== Caenorhabditis elegans gyg-2, GlYcoGenin like ==

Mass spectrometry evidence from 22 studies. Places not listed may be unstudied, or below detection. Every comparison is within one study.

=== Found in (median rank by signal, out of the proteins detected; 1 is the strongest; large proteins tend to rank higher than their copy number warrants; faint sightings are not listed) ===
- embryo  rank 220 of 1900 (1 study)
- whole organism  rank 1100 of 4100 (6 studies, 880 to 2000)
- whole animal  rank 1600 of 5000 (3 studies, 1500 to 2400)
- whole body  rank 1800 of 4700 (7 studies, 590 to 2700)
- gonad  rank 1600 of 2500 (1 study)
- young adult  rank 3400 of 5400 (1 study)

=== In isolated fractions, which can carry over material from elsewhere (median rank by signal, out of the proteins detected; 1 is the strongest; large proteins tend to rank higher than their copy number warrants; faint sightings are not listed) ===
- whole animal, polysomes  rank 410 of 2900 (1 study)
- whole animal, insoluble fraction  rank 650 of 3900 (1 study)
- whole-animal lysate, soluble fraction  rank 860 of 4000 (1 study)

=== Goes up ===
- whole adult C. elegans worms | day 5 vs day 1 of adulthood, wild type | 3-fold (n=4)
- whole adult C. elegans worms | day 15 vs day 1 of adulthood, wild type | 1.8-fold (n=4)
- 1-day-old adult Caenorhabditis elegans wild-type worms | cisplatin (300 ug/ml, 6 h) vs untreated | 1.4-fold (n=4)

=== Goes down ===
- whole daf-2(e1370) mutant Caenorhabditis elegans larvae | L3 larvae (exiting dauer) vs dauer larvae | quantified only in dauer (n=3)

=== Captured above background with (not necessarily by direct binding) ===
- antiserum co-immunoprecipitations from lysate of mixed-stage Caenorhabditis elegans worms | Sip1 pull-down vs pre-immune serum control, at 37 °C | quantified only in Sip1 37 °C (n=3)
- antiserum co-immunoprecipitations from lysate of mixed-stage Caenorhabditis elegans worms | Hsp16.2 pull-down vs pre-immune serum control, at 37 °C | quantified only in Hsp16.2 37 °C (n=3)